**Bos taurus Uncharacterized protein (CTAGE5)**

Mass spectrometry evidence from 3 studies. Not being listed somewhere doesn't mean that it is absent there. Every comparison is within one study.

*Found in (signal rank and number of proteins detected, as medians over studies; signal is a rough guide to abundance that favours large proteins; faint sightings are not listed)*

- testis — no. 1300 of 4400 (1 study)
- arcuate nucleus — no. 1500 of 4300 (1 study)
- anterior pituitary — no. 1900 of 3800 (1 study)